## ABR, ABR activator of RhoGEF and GTPase, Chlorocebus sabaeus [A0A0D9RNP0]

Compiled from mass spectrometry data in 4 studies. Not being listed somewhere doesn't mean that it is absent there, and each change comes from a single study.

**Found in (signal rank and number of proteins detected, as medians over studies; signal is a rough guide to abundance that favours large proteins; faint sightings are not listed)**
- Vero E6 cells (Chlorocebus sabaeus with Severe acute respiratory syndrome coronavirus 2): rank 1400 of 4400 (3 studies, 1300 to 2400)
- COS-7 cells: rank 2200 of 7900 (1 study)
- Vero E6 cells: rank 1800 of 5100 (2 studies, 1300 to 2400)